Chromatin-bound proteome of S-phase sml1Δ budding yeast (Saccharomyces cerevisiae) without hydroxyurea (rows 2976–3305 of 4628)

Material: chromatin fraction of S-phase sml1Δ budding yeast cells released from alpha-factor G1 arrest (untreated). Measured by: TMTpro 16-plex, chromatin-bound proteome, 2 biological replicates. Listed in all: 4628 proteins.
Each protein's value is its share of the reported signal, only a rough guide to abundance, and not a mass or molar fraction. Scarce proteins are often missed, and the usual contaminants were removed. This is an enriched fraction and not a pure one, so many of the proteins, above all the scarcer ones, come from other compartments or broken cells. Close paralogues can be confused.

Pyridoxal 5'-phosphate synthase subunit SNO1 (SNO1): 56 ppm; Protein HPH1 (FRT1): 56 ppm, known location: endoplasmic reticulum; Protein MSO1 (MSO1): 56 ppm; ATP synthase assembly factor FMC1, mitochondrial (FMC1): 56 ppm, known location: mitochondrion; Transposon Ty1-LR3 Gag-Pol polyprotein (TY1B-LR3): 56 ppm, known location: cytoplasm and nucleus; Transcriptional protein SWT1 (SWT1): 56 ppm, known location: nucleus; Tubulin-specific chaperone A (RBL2): 55 ppm, known location: cytoplasm and cytoskeleton; Inner kinetochore subunit CTF19 (CTF19): 55 ppm, known location: nucleus and chromosome; Glyoxylate reductase 1 (GOR1): 55 ppm, known location: cytoplasm and nucleus; 6-phosphogluconolactonase 3 (SOL3): 55 ppm, known location: cytoplasm and nucleus; Glucose N-acetyltransferase 1 (GNT1): 55 ppm, known location: Golgi and vacuole; Transposon Ty1-H Gag-Pol polyprotein (TY1B-H): 55 ppm, known location: cytoplasm and nucleus; Glutamate--tRNA ligase, mitochondrial (MSE1): 55 ppm, known location: mitochondrion; Telomere length regulation protein TEL2 (TEL2): 55 ppm, known location: nucleus and chromosome; Octanoyltransferase, mitochondrial (LIP2): 55 ppm, known location: mitochondrion; Small ribosomal subunit protein uS7m (RSM7): 55 ppm, known location: mitochondrion; Eukaryotic translation initiation factor 3 subunit J (HCR1): 55 ppm, known location: cytoplasm; Protein N-terminal amidase (NTA1): 55 ppm; Guanine nucleotide-binding protein subunit beta (STE4): 55 ppm; Uridine kinase (URK1): 55 ppm, known location: cytoplasm and nucleus; ATP-dependent permease MDL2, mitochondrial (MDL2): 55 ppm, known location: mitochondrion; High osmolarity signaling protein SHO1 (SHO1): 55 ppm, known location: cell membrane and bud.
Benzil reductase ((S)-benzoin forming) IRC24 (IRC24): 55 ppm; Delta-aminolevulinic acid dehydratase (HEM2): 55 ppm; Lipid droplet organization protein LDO45 (LDO45): 55 ppm, known location: endoplasmic reticulum and lipid droplet; Large ribosomal subunit protein uL11m (MRPL19): 54 ppm, known location: mitochondrion; Ubiquitin carboxyl-terminal hydrolase 11 (UBP11): 54 ppm; E3 ubiquitin-protein ligase RMD5 (RMD5): 54 ppm, known location: cytoplasm; Mitochondrial Rho GTPase 1 (GEM1): 54 ppm, known location: mitochondrion; mRNA transport factor GFD1 (GFD1): 54 ppm, known location: cytoplasm and nucleus; Serine/threonine-protein kinase RAD53 (RAD53): 54 ppm, known location: nucleus; Ubiquitin-like protein MDY2 (MDY2): 54 ppm, known location: cytoplasm and cytosol; Pheromone receptor transcription factor (MCM1): 54 ppm, known location: nucleus; Na(+)/H(+) antiporter (NHA1): 54 ppm, known location: cell membrane; Small ribosomal subunit protein uS17m (MRPS17): 54 ppm, known location: mitochondrion; Uncharacterized protein YNL193W (YNL193W): 54 ppm; Cytochrome B pre-mRNA-processing protein 1 (CBP1): 54 ppm, known location: mitochondrion; Peroxisomal hydratase-dehydrogenase-epimerase (FOX2): 54 ppm, known location: peroxisome; CRAL-TRIO domain-containing protein YKL091C (YKL091C): 54 ppm; 2-methoxy-6-polyprenyl-1,4-benzoquinol methylase, mitochondrial (COQ5): 54 ppm, known location: mitochondrion; Glycerophosphocholine acyltransferase 1 (GPC1): 54 ppm, known location: membrane; HAT1-interacting factor 1 (HIF1): 54 ppm, known location: nucleus; Superoxide dismutase 1 copper chaperone (CCS1): 54 ppm, known location: cytoplasm and mitochondrion; Uncharacterized protein YMR130W (YMR130W): 54 ppm.
Sporulation protein RMD6 (RMD6): 54 ppm, known location: peroxisome; Protein PUN1 (PUN1): 54 ppm, known location: cell membrane; Maltose fermentation regulatory protein MAL13 (MAL13): 54 ppm, known location: nucleus; Non-classical export protein 2 (NCE102): 54 ppm, known location: cell membrane; tRNA-splicing endonuclease subunit SEN54 (SEN54): 53 ppm, known location: nucleus and endomembrane system; Isoleucine--tRNA ligase, mitochondrial (ISM1): 53 ppm, known location: mitochondrion; Protein SOP4 (SOP4): 53 ppm, known location: endoplasmic reticulum; Centromere DNA-binding protein complex CBF3 subunit C (CTF13): 53 ppm, known location: nucleus and chromosome; Phospholipid:diacylglycerol acyltransferase (LRO1): 53 ppm, known location: endoplasmic reticulum and nucleus; Small ribosomal subunit protein bS18m (RSM18): 53 ppm, known location: mitochondrion; Small ribosomal subunit protein mS23 (RSM25): 53 ppm, known location: mitochondrion; Large ribosomal subunit protein eL21B (RPL21B): 53 ppm, known location: cytoplasm; ER membrane protein complex subunit 4 (EMC4): 53 ppm, known location: endoplasmic reticulum; Phosphatase PSR1 (PSR1): 53 ppm, known location: cell membrane; Calcium/calmodulin-dependent protein kinase I (CMK1): 53 ppm; Ubiquitin carboxyl-terminal hydrolase 5 (UBP5): 53 ppm; Transcriptional activator HAP2 (HAP2): 53 ppm, known location: nucleus; Large ribosomal subunit protein P2B (RPP2B): 53 ppm, known location: cytoplasm; Inner kinetochore subunit MHF1 (MHF1): 53 ppm; Protein SYG1 (SYG1): 53 ppm, known location: cell membrane; DNA repair protein RAD59 (RAD59): 53 ppm, known location: nucleus; Peptide-N(4)-(N-acetyl-beta-glucosaminyl)asparagine amidase (PNG1): 53 ppm, known location: cytoplasm and nucleus.
S-methylmethionine permease 1 (MMP1): 52 ppm, known location: membrane and endoplasmic reticulum; Delta(14)-sterol reductase ERG24 (ERG24): 52 ppm, known location: membrane; Inner kinetochore subunit CTF3 (CTF3): 52 ppm, known location: nucleus and chromosome; Transcription factor STP1 (STP1): 52 ppm, known location: cell membrane and nucleus; Target of rapamycin complex 2 subunit AVO1 (AVO1): 52 ppm, known location: cell membrane and vacuole; Spindle assembly checkpoint protein BUB3 (BUB3): 52 ppm, known location: nucleus and chromosome; Mitochondrial aspartate-glutamate transporter AGC1 (AGC1): 52 ppm, known location: mitochondrion; Anaphase-promoting complex subunit CDC26 (CDC26): 52 ppm, known location: nucleus; Anaphase-promoting complex subunit 11 (APC11): 52 ppm; Pyridoxamine 5'-phosphate oxidase homolog (YPR172W): 51 ppm, known location: cytoplasm and nucleus; Large ribosomal subunit protein uL2m (RML2): 51 ppm, known location: mitochondrion; ATP synthase subunit e, mitochondrial (TIM11): 51 ppm, known location: mitochondrion; Large ribosomal subunit protein mL67 (MHR1): 51 ppm, known location: nucleus and mitochondrion; Pre-mRNA-splicing factor CWC23 (CWC23): 51 ppm, known location: cytoplasm and nucleus; Cytochrome b-c1 complex subunit Rieske, mitochondrial (RIP1): 51 ppm, known location: mitochondrion; Phosphopantothenoylcysteine decarboxylase subunit SIS2 (SIS2): 51 ppm, known location: nucleus and cytoplasm; General amino acid permease AGP2 (AGP2): 51 ppm, known location: membrane; SVP1-like protein 2 (HSV2): 51 ppm, known location: endosome membrane and prevacuolar compartment membrane; Pre-mRNA-splicing factor NTC20 (NTC20): 51 ppm, known location: nucleus; mRNA 3'-end-processing protein RNA15 (RNA15): 51 ppm, known location: nucleus; tRNA-specific adenosine deaminase 1 (TAD1): 51 ppm; Protein ATP11, mitochondrial (ATP11): 51 ppm, known location: mitochondrion.
Mannosyltransferase KTR6 (KTR6): 51 ppm, known location: membrane; Calcium permeable stress-gated cation channel 1 (CSC1): 51 ppm, known location: membrane; Peroxisomal acyl-coenzyme A thioester hydrolase 1 (TES1): 50 ppm, known location: peroxisome; Signal recognition particle receptor subunit beta (SRP102): 50 ppm, known location: endoplasmic reticulum; Protein PBN1 (PBN1): 50 ppm, known location: endoplasmic reticulum; Acid phosphatase PHO12 (PHO12): 50 ppm; Ras-like protein 1 (RAS1): 50 ppm, known location: cell membrane; Vacuole transporter chaperone complex subunit 5 (VTC5): 50 ppm, known location: vacuole; Initiation-specific alpha-1,6-mannosyltransferase (OCH1): 50 ppm, known location: endoplasmic reticulum and Golgi; Biogenesis of lysosome-related organelles complex 1 subunit KXD1 (KXD1): 50 ppm, known location: endosome; Uncharacterized protein YBR071W (YBR071W): 50 ppm; Regulator of phospholipase D SRF1 (SRF1): 50 ppm, known location: membrane; ADP-ribosylation factor 2 (ARF2): 50 ppm, known location: Golgi; Bud site selection protein 5 (BUD5): 50 ppm, known location: bud neck and cytoplasm; Protein ECM3 (ECM3): 50 ppm, known location: endoplasmic reticulum; Putative carboxymethylenebutenolidase (YDL086W): 50 ppm; Factor arrest protein 3 (FAR3): 50 ppm, known location: endoplasmic reticulum; Superkiller protein 7 (SKI7): 50 ppm, known location: cytoplasm; Uncharacterized protein YGR017W (YGR017W): 50 ppm; Prospore membrane adapter protein SPO71 (SPO71): 49 ppm, known location: prospore membrane; AP-2 complex subunit alpha (APL3): 49 ppm, known location: cell membrane and membrane; Zinc finger protein YPR022C (YPR022C): 49 ppm, known location: cytoplasm and nucleus.
Ras GTPase-activating-like protein IQG1 (IQG1): 49 ppm, known location: bud neck; RING finger protein ETP1 (ETP1): 49 ppm, known location: cytoplasm; Maintenance of telomere capping protein 2 (MTC2): 49 ppm; HSP70 co-chaperone SNL1 (SNL1): 49 ppm, known location: endoplasmic reticulum and nucleus; Protein AIR1 (AIR1): 49 ppm, known location: cytoplasm and nucleus; ATP-dependent RNA helicase SUV3, mitochondrial (SUV3): 49 ppm, known location: mitochondrion; Probable mannosyltransferase KTR4 (KTR4): 49 ppm, known location: membrane; Negative cofactor 2 complex subunit beta (NCB2): 49 ppm, known location: nucleus; ADP-ribosylation factor GTPase-activating protein effector protein 2 (AGE2): 49 ppm, known location: cytoplasm and Golgi; NAP1-binding protein 2 (NBP2): 49 ppm, known location: cytoplasm; Arginyl-tRNA--protein transferase 1 (ATE1): 49 ppm, known location: cytoplasm; Protein ATP12, mitochondrial (ATP12): 49 ppm, known location: mitochondrion; High-affinity potassium transport protein (TRK1): 49 ppm, known location: membrane; Diphosphoinositol polyphosphate phosphohydrolase DDP1 (DDP1): 49 ppm, known location: cytoplasm and nucleus; Tyrosyl-DNA phosphodiesterase 1 (TDP1): 49 ppm, known location: nucleus; DNA repair protein RAD10 (RAD10): 48 ppm, known location: nucleus; Phosphoadenosine phosphosulfate reductase (MET16): 48 ppm; Dual specificity protein phosphatase PPS1 (PPS1): 48 ppm; Uncharacterized membrane glycoprotein YNR065C (YNR065C): 48 ppm, known location: membrane; Mitochondrial fission 1 protein (FIS1): 48 ppm, known location: mitochondrion; Uncharacterized protein YDR391C (YDR391C): 48 ppm, known location: cytoplasm and nucleus; Small nuclear ribonucleoprotein Sm D2 (SMD2): 48 ppm, known location: nucleus and cytoplasm.
Protein STB5 (STB5): 48 ppm, known location: nucleus; Transcription factor IIIA (PZF1): 48 ppm, known location: nucleus; Ammonia transport outward protein 3 (ATO3): 48 ppm, known location: cell membrane; Protein farnesyltransferase subunit beta (RAM1): 48 ppm, known location: cytoplasm; Protein HMF1 (HMF1): 48 ppm, known location: cytoplasm and nucleus; Large ribosomal subunit protein uL29m (MRPL4): 48 ppm, known location: mitochondrion; Protein GIS4 (GIS4): 48 ppm, known location: cytoplasm; IMP-specific 5'-nucleotidase 1 (ISN1): 48 ppm; Anaphase-promoting complex subunit SWM1 (SWM1): 48 ppm; MICOS subunit MIC26 (MIC26): 48 ppm, known location: mitochondrion; Signal peptidase complex subunit 2 (SPC2): 48 ppm, known location: endoplasmic reticulum; Protease B inhibitor 2 (PBI2): 48 ppm, known location: cytoplasm; CBK1 kinase activator protein MOB2 (MOB2): 48 ppm, known location: nucleus and cytoplasm; Prefoldin subunit 5 (GIM5): 48 ppm; Protein ERP4 (ERP4): 48 ppm, known location: endoplasmic reticulum; Glycerol 2-dehydrogenase (NADP(+)) (GCY1): 47 ppm, known location: cytoplasm; Thioredoxin reductase 1 (TRR1): 47 ppm, known location: cytoplasm and mitochondrion; Uncharacterized protein YMR160W (YMR160W): 47 ppm; Protein SPT23 (SPT23): 47 ppm; SET domain-containing protein 4 (SET4): 47 ppm; GPI ethanolamine phosphate transferase 3 (GPI13): 47 ppm, known location: endoplasmic reticulum; 26S proteasome regulatory subunit RPN10 (RPN10): 47 ppm.
Dol-P-Man:Man(7)GlcNAc(2)-PP-Dol alpha-1,6-mannosyltransferase (ALG12): 47 ppm, known location: endoplasmic reticulum; LSM complex subunit LSM3 (LSM3): 47 ppm, known location: nucleus and nucleolus; Aminodeoxychorismate synthase (ABZ1): 47 ppm, known location: cytoplasm; Protein SGM1 (SGM1): 47 ppm, known location: Golgi; DNA-directed RNA polymerases I, II, and III subunit RPABC4 (RPC10): 47 ppm, known location: nucleus and nucleolus; Polyamine oxidase FMS1 (FMS1): 47 ppm; PHO85 cyclin-6 (PCL6): 47 ppm, known location: cytoplasm and nucleus; Iron transporter SMF3 (SMF3): 47 ppm, known location: vacuole and endoplasmic reticulum; Putative ISWI chromatin-remodeling complex subunit YPL216W (YPL216W): 47 ppm, known location: nucleus; Heme A synthase COX15 (COX15): 47 ppm, known location: mitochondrion; Protein INO2 (INO2): 47 ppm, known location: nucleus; SNF1-activating kinase 1 (SAK1): 47 ppm, known location: cytoplasm; Zinc finger protein MSN2 (MSN2): 46 ppm, known location: cytoplasm and nucleus; Vacuolar protein-sorting-associated protein 60 (VPS60): 46 ppm, known location: endosome membrane and vacuole; Protein BOP2 (BOP2): 46 ppm; Ribosome biogenesis protein SSF2 (SSF2): 46 ppm, known location: nucleus and nucleolus; Phosphatidylinositol N-acetylglucosaminyltransferase GPI3 subunit (SPT14): 46 ppm, known location: endoplasmic reticulum; Large ribosomal subunit protein uL6m (MRPL6): 46 ppm, known location: mitochondrion; Uncharacterized protein YLR363W-A (YLR363W-A): 46 ppm, known location: nucleus; ATF/CREB activator 1 (ACA1): 46 ppm, known location: nucleus; Actin-related protein 2/3 complex subunit 4 (ARC19): 46 ppm, known location: cytoplasm and cytoskeleton; CCR4-associated factor 4 (CAF4): 46 ppm, known location: mitochondrion.
LOG family protein YJL055W (YJL055W): 46 ppm; Cytochrome b-c1 complex subunit 7, mitochondrial (QCR7): 46 ppm, known location: mitochondrion; Protein LAS1 (LAS1): 46 ppm, known location: nucleus and mitochondrion; Paxillin-like protein 1 (PXL1): 46 ppm; Pleckstrin homology domain protein OPY1 (OPY1): 46 ppm, known location: cell membrane and cytoplasm; N-alpha-acetyltransferase NAT5 (NAT5): 46 ppm, known location: cytoplasm; SNF1 protein kinase subunit beta-3 (GAL83): 46 ppm, known location: cytoplasm and nucleus; AP-1-like transcription factor YAP6 (YAP6): 46 ppm, known location: nucleus; G1/S-specific cyclin CLN3 (CLN3): 46 ppm; GTP-binding protein RHO3 (RHO3): 46 ppm, known location: cell membrane; Uncharacterized membrane protein YML131W (YML131W): 46 ppm, known location: membrane; Small ribosomal subunit protein uS2A (RPS0A): 46 ppm, known location: cytoplasm; Biogenesis of lysosome-related organelles complex 1 subunit BLI1 (BLI1): 46 ppm, known location: endosome; Ingression protein 1 (INN1): 46 ppm, known location: bud neck; Mediator of RNA polymerase II transcription subunit 8 (MED8): 46 ppm, known location: nucleus; Small ribosomal subunit protein eS26B (RPS26B): 46 ppm, known location: cytoplasm; RNA polymerase II subunit B1 CTD phosphatase RTR2 (RTR2): 45 ppm, known location: cytoplasm and nucleus; Large ribosomal subunit protein uL13m (MRPL23): 45 ppm, known location: mitochondrion; Glutamine sensor PIB2 (PIB2): 45 ppm, known location: vacuole; High-osmolarity-induced transcription protein 1 (HOT1): 45 ppm, known location: nucleus; Methylthioribulose-1-phosphate dehydratase (MDE1): 45 ppm, known location: cytoplasm; Pyridoxamine 5'-phosphate oxidase (PDX3): 45 ppm, known location: mitochondrion.
Mitochondrial GTPase 1 (MTG1): 45 ppm, known location: mitochondrion; ER-derived vesicles protein ERV41 (ERV41): 45 ppm, known location: endoplasmic reticulum and Golgi; A1 cistron-splicing factor AAR2 (AAR2): 45 ppm, known location: cytoplasm and nucleus; Cytochrome c oxidase subunit 5B, mitochondrial (COX5B): 45 ppm, known location: mitochondrion; Protein SIP5 (SIP5): 45 ppm, known location: cytoplasm; Syntaxin PEP12 (PEP12): 45 ppm, known location: membrane; Transcriptional factor SWI5 (SWI5): 45 ppm, known location: nucleus and cytoplasm; Protein OS-9 homolog (YOS9): 45 ppm, known location: endoplasmic reticulum; Protein CAF130 (CAF130): 45 ppm, known location: cytoplasm and nucleus; Protein NSG1 (NSG1): 45 ppm, known location: endoplasmic reticulum; Serine/threonine-protein kinase RIM11/MSD1 (RIM11): 45 ppm; Sporulation protein RMD1 (RMD1): 45 ppm, known location: cytoplasm; Vacuolar calcium ion transporter (VCX1): 45 ppm, known location: vacuole; Pre-mRNA-splicing factor BRR1 (BRR1): 45 ppm, known location: nucleus; SAGA complex subunit SUS1 (SUS1): 45 ppm, known location: nucleus and nucleoplasm; ADP,ATP carrier protein 3 (AAC3): 45 ppm, known location: mitochondrion; NADPH-dependent methylglyoxal reductase GRE2 (GRE2): 45 ppm, known location: cytoplasm and nucleus; Uncharacterized protein YOR296W (YOR296W): 44 ppm, known location: cytoplasm; Polyphosphoinositide phosphatase (FIG4): 44 ppm, known location: vacuole; Suppressor protein STP22 of temperature-sensitive alpha-factor receptor and arginine permease (STP22): 44 ppm, known location: cytoplasm and endosome; Xylulose kinase (XKS1): 44 ppm, known location: cytoplasm; Small nuclear ribonucleoprotein Sm D3 (SMD3): 44 ppm, known location: cytoplasm and cytosol.
Pantothenate kinase CAB1 (CAB1): 44 ppm, known location: cytoplasm and nucleus; GTPase-activating protein GYP1 (GYP1): 44 ppm, known location: Golgi; N-acetylglucosaminyl-phosphatidylinositol de-N-acetylase (GPI12): 44 ppm, known location: endoplasmic reticulum; Protein GAT2 (GAT2): 44 ppm; Nicotinamide mononucleotide adenylyltransferase (POF1): 44 ppm, known location: cytoplasm and nucleus; tRNA (guanine(9)-N1)-methyltransferase (TRM10): 44 ppm, known location: cytoplasm and nucleus; TPR repeat-containing protein associated with Hsp90 (TAH1): 44 ppm, known location: cytoplasm and nucleus; Eukaryotic translation initiation factor 6 (TIF6): 44 ppm, known location: cytoplasm and nucleus; Ethanolamine-phosphate cytidylyltransferase (ECT1): 44 ppm, known location: cytoplasm and nucleus; Mitochondrial metal transporter 1 (MMT1): 44 ppm, known location: mitochondrion; Mediator of RNA polymerase II transcription subunit 22 (SRB6): 44 ppm, known location: nucleus; Protein TED1 (TED1): 44 ppm, known location: endoplasmic reticulum; DNA replication regulator DPB11 (DPB11): 44 ppm, known location: nucleus; Meiotic plaque component protein 54 (MPC54): 44 ppm, known location: prospore membrane and cytoplasm; Monothiol glutaredoxin-4 (GRX4): 44 ppm; Protein JSN1 (JSN1): 44 ppm; Succinate dehydrogenase [ubiquinone] iron-sulfur subunit, mitochondrial (SDH2): 44 ppm, known location: mitochondrion; Large ribosomal subunit protein mL50 (MRPL13): 44 ppm, known location: mitochondrion; Malonyl CoA-acyl carrier protein transacylase, mitochondrial (MCT1): 43 ppm, known location: mitochondrion; Putative cystathionine gamma-synthase YML082W (YML082W): 43 ppm; Tubulin-specific chaperone B (ALF1): 43 ppm, known location: cytoplasm and cytoskeleton; Cytochrome c oxidase subunit 5A, mitochondrial (COX5A): 43 ppm, known location: mitochondrion.
Pheromone-regulated membrane protein 4 (PRM4): 43 ppm, known location: membrane; Autophagy-related protein 3 (ATG3): 43 ppm, known location: cytoplasm and mitochondrion; Purine nucleoside phosphorylase (PNP1): 43 ppm; Bud site selection protein 20 (BUD20): 43 ppm, known location: nucleus and cytoplasm; NEDD8-like protein RUB1 (RUB1): 43 ppm; Probable dolichyl-phosphate-mannose--protein mannosyltransferase 7 (PMT7): 43 ppm, known location: endoplasmic reticulum; Protein IMPACT homolog (YIH1): 43 ppm, known location: cytoplasm and nucleus; mRNA decay factor CTH2 (TIS11): 43 ppm, known location: nucleus and cytoplasm; Glycerol-1-phosphate phosphohydrolase 2 (GPP2): 43 ppm, known location: cytoplasm and nucleus; Thymidylate synthase (CDC21): 43 ppm, known location: nucleus; Glutathione synthetase GSH2 (GSH2): 43 ppm; Conserved oligomeric Golgi complex subunit 1 (COG1): 43 ppm, known location: Golgi; Uncharacterized protein YPL067C (YPL067C): 43 ppm, known location: cytoplasm; 3',5'-cyclic-nucleotide phosphodiesterase 1 (PDE1): 43 ppm; Ubiquitin carboxyl-terminal hydrolase MIY1 (YPL191C): 43 ppm, known location: cytoplasm; 3-ketodihydrosphingosine reductase TSC10 (TSC10): 43 ppm, known location: endoplasmic reticulum; Protein PAC2 (PAC2): 43 ppm, known location: cytoplasm and cytoskeleton; Pyruvate decarboxylase isozyme 2 (PDC5): 43 ppm, known location: cytoplasm and nucleus; Checkpoint protein RAD24 (RAD24): 43 ppm, known location: nucleus; DNA damage checkpoint protein 1 (DDC1): 43 ppm, known location: cytoplasm and nucleus; Sorting assembly machinery 37 kDa subunit (SAM37): 43 ppm, known location: mitochondrion; Signal transduction protein MDG1 (MDG1): 43 ppm, known location: cell membrane.
Peptidyl-tRNA hydrolase 2 (PTH2): 43 ppm, known location: cytoplasm; tRNA-specific adenosine deaminase subunit TAD2 (TAD2): 43 ppm, known location: cytoplasm and nucleus; AP-1-like transcription factor YAP4 (CIN5): 42 ppm, known location: cytoplasm and nucleus; SRP-independent targeting protein 2 (ENV10): 42 ppm, known location: endoplasmic reticulum; DNA replication complex GINS protein PSF3 (PSF3): 42 ppm, known location: nucleus; 2-acyl-1-lysophosphatidylinositol acyltransferase (CST26): 42 ppm, known location: lipid droplet; Transposon Ty1-LR4 Gag polyprotein (TY1A-LR4): 42 ppm, known location: cytoplasm; Acetyl-coenzyme A synthetase 1 (ACS1): 42 ppm, known location: microsome and cytoplasm; ATP-dependent permease PDR11 (PDR11): 42 ppm, known location: membrane; Constitutive acid phosphatase (PHO3): 42 ppm; Mitochondrial division protein 1 (MDV1): 42 ppm, known location: mitochondrion; Glycerol uptake/efflux facilitator protein (FPS1): 42 ppm, known location: membrane; Actin-related protein 2/3 complex subunit 5 (ARC15): 42 ppm, known location: cytoplasm and cytoskeleton; Meiotic activator RIM4 (RIM4): 42 ppm; Uncharacterized protein YIL092W (YIL092W): 42 ppm, known location: membrane; Axial budding pattern protein 2 (AXL2): 42 ppm, known location: cell membrane; Uncharacterized membrane protein TOS7 (TOS7): 42 ppm, known location: vacuole and cell membrane; tRNA(His) guanylyltransferase (THG1): 42 ppm; Cytochrome c oxidase assembly factor 1 (COA1): 42 ppm, known location: mitochondrion; Ubiquitin-like modifier HUB1 (HUB1): 42 ppm; Spindle pole body-associated protein VIK1 (VIK1): 42 ppm, known location: cytoplasm and cytoskeleton; Mitochondrial escape protein 2 (YME2): 42 ppm, known location: mitochondrion.
Transposon Ty3-I Gag-Pol polyprotein (TY3B-I): 42 ppm, known location: cytoplasm and nucleus; Iron-regulated transcriptional activator AFT2 (AFT2): 42 ppm, known location: nucleus; Dolichyl-diphosphooligosaccharide--protein glycosyltransferase subunit 3 (OST3): 42 ppm, known location: endoplasmic reticulum; E3 ubiquitin-protein ligase ITT1 (ITT1): 42 ppm; Inheritance of peroxisomes protein 1 (INP1): 42 ppm, known location: peroxisome; Alpha N-terminal protein methyltransferase 1 (TAE1): 42 ppm, known location: cytoplasm; Histone chaperone ASF1 (ASF1): 42 ppm, known location: nucleus; ATP-dependent RNA helicase DBP1 (DBP1): 41 ppm, known location: cytoplasm; Dolichyl-diphosphooligosaccharide--protein glycosyltransferase subunit SWP1 (SWP1): 41 ppm, known location: endoplasmic reticulum; Serine/threonine-protein kinase PTK1/STK1 (PTK1): 41 ppm; Protein GIS3 (GIS3): 41 ppm, known location: cytoplasm and nucleus; Uncharacterized protein YEL137C (YER137C): 41 ppm; Glutaredoxin-2 (GRX2): 41 ppm, known location: cytoplasm and mitochondrion; Mitochondrial import inner membrane translocase subunit TIM23 (TIM23): 41 ppm, known location: mitochondrion; RecQ-mediated genome instability protein 1 (RMI1): 41 ppm, known location: cytoplasm and nucleus; Membrane-anchored lipid-binding protein LAM5 (LAM5): 41 ppm, known location: endoplasmic reticulum; Uncharacterized protein YPL077C (YPL077C): 41 ppm; tRNA N6-adenosine threonylcarbamoyltransferase (KAE1): 41 ppm, known location: cytoplasm and nucleus; Sporulation-specific protein 73 (SPO73): 41 ppm, known location: cytoplasm and prospore membrane; Uncharacterized oxidoreductase YIR035C (YIR035C): 41 ppm; Fatty acyl-CoA synthetase and RNA processing-associated kinase 1 (FRK1): 41 ppm, known location: cytoplasm; Uncharacterized protein YJL016W (YJL016W): 41 ppm, known location: cytoplasm.
Clathrin coat assembly protein AP180A (YAP1801): 41 ppm, known location: bud and bud neck; Spermine synthase SPE4 (SPE4): 41 ppm; U2 small nuclear ribonucleoprotein A' (LEA1): 41 ppm, known location: nucleus; Chromosome instability protein 1 (CIN1): 41 ppm; Homocysteine/cysteine synthase (HSU1): 41 ppm, known location: cytoplasm; Methionine--tRNA ligase, mitochondrial (MSM1): 41 ppm, known location: mitochondrion; pH-response regulator protein palF/RIM8 (RIM8): 41 ppm; GSY2-interacting protein PIG2 (PIG2): 41 ppm; Transposon Ty1-GR3 Gag-Pol polyprotein (TY1B-GR3): 41 ppm, known location: cytoplasm and nucleus; 6,7-dimethyl-8-ribityllumazine synthase (RIB4): 41 ppm, known location: mitochondrion; Mitochondrial tRNA-specific 2-thiouridylase 1 (SLM3): 41 ppm, known location: mitochondrion; Mitochondrial translation factor ATP22 (ATP22): 41 ppm, known location: mitochondrion; Acyl carrier protein, mitochondrial (ACP1): 41 ppm, known location: mitochondrion; Ubiquitin fusion degradation protein 1 (UFD1): 41 ppm; NADPH-dependent 1-acyldihydroxyacetone phosphate reductase (AYR1): 40 ppm, known location: lipid droplet and mitochondrion; U2 snRNP component IST3 (IST3): 40 ppm, known location: cytoplasm and nucleus; Probable phospholipase YOR022C, mitochondrial (YOR022C): 40 ppm, known location: mitochondrion; 5'-deoxynucleotidase YBR242W (YBR242W): 40 ppm; Prefoldin subunit 3 (PAC10): 40 ppm; Protein ERP3 (ERP3): 40 ppm, known location: endoplasmic reticulum; Phosphatidylinositol 4,5-bisphosphate-binding protein SLM2 (SLM2): 40 ppm, known location: cell membrane; Nicotinamide/nicotinic acid mononucleotide adenylyltransferase 1 (NMA1): 40 ppm, known location: cytoplasm and nucleus.